# D2hgdh, D-2-hydroxyglutarate dehydrogenase, mitochondrial in Rattus norvegicus

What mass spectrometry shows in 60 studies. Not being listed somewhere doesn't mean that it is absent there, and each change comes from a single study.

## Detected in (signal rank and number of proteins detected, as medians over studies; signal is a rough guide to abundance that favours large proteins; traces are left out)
  kidney tubules — rank 780 of 5900 (1 study)
  right ventricle — rank 930 of 5300 (1 study)
  glomerulus — rank 1100 of 6200 (1 study)
  left ventricle — rank 1100 of 5400 (1 study)
  kidney — rank 970 of 4000 (6 studies, 830 to 1600)
  heart — rank 1000 of 4200 (9 studies, middle half 850 to 1100)
  liver — rank 1000 of 3300 (12 studies, middle half 930 to 1600)
  heart ventricle — rank 850 of 2100 (1 study)
  heart left ventricle — rank 1200 of 3300 (4 studies, 880 to 2300)
  right atrium — rank 1600 of 5700 (1 study)
  left atrium — rank 1700 of 5600 (1 study)
  R28 cells — rank 1700 of 4200 (1 study)
  spinal cord — rank 2000 of 5500 (4 studies, 1300 to 2900)
  skeletal muscle — rank 1200 of 1700 (1 study)
  brain — rank 1600 of 3100 (6 studies, 1400 to 3000)
  cardiomyocytes — rank 2300 of 5500 (1 study)
  nucleus accumbens — rank 2400 of 5900 (2 studies, 1700 to 3000)
  atrial cardiomyocytes — rank 2100 of 4400 (1 study)
  medial amygdala — rank 2200 of 4500 (1 study)
  hippocampus — rank 2300 of 4800 (7 studies, 1900 to 3100)
  cerebellar white matter — rank 2300 of 4900 (1 study)
  cerebellum molecular layer — rank 2500 of 5100 (1 study)
  INS-1E cells — rank 3900 of 10000 (1 study)
  frontal cortex — rank 3000 of 5800 (2 studies, 2700 to 3200)
  trigeminal ganglion — rank 2700 of 4800 (1 study)
  submandibular gland — rank 2700 of 4700 (1 study)
  NR8383 cells — rank 3300 of 6000 (1 study)
  neurointermediate lobe of pituitary — rank 3700 of 7400 (2 studies, 3100 to 4400)
  medial prefrontal cortex — rank 3000 of 4500 (1 study)
  bone marrow mesenchymal stromal cells — rank 4200 of 7300 (1 study)
  cultured neuronal cells — rank 4200 of 6300 (1 study)
  heart primordium — rank 5000 of 7200 (1 study)

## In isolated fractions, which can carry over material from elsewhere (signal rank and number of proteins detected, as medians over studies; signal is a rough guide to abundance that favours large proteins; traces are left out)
  INS-1E cells, membranes — rank 2000 of 9300 (1 study)

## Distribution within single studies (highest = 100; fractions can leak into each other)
  right ventricle 100, left ventricle 78, left atrium 40, right atrium 39
  kidney 100, liver 86, heart 55, brain 36, down to spleen 11
  kidney 100, skeletal muscle 21, lung 15, testis 12
  fractions of INS-1E cells: membranes 100, whole 40, nucleus 16

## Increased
  rat INS-1E insulinoma cells; thapsigargin 200 nM (16 h) vs untreated: 3.6x (n=2)
  rat INS-1E insulinoma cells; thapsigargin 200 nM (24 h) vs untreated: 3.2x (n=2)
  membrane-enriched fraction of rat L6 myoblast cell line differentiated into myotubes; 7-day myotubes vs undifferentiated myoblasts: 1.7x (n=3)

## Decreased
  angiotumoroids of primary rat breast tumor cells co-cultured with adipose-derived microvascular fragments in low-attachment culture vs spheroids of rat adipose-derived microvascular fragments grown in low-attachment culture; angiotumoroid (tumor cells plus microvascular fragments) vs microvascular fragment spheroid: 2x (n=4)

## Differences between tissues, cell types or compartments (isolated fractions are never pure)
  Rattus norvegicus INS-1E cells; membrane fraction vs total lysate: 2x higher (n=3)
  Rattus norvegicus INS-1E cells; nucleus vs total lysate: 2.6x lower (n=3)
  Rattus norvegicus; kidney vs lung: 8.5x higher (n=8, technical repeats)
  Rattus norvegicus; tubules vs glomeruli, after ex vivo perifusion: 1.9x higher (n=3)
  heart tissue of rats; left atrium vs left ventricle: 1.9x lower (n=3)
  Rattus norvegicus; liver vs brain: 2.2x higher (n=8, technical repeats)
  Rattus norvegicus; lung vs kidney: 7.2x lower (n=4)
  heart tissue of rats; right atrium vs right ventricle: 2.5x lower (n=3)
  Rattus norvegicus; leg muscle vs kidney: 4.3x lower (n=4)
  Rattus norvegicus; testis vs liver, both fresh frozen: 3.2x lower (n=4)
  Rattus norvegicus; testis vs kidney: 7.9x lower (n=4)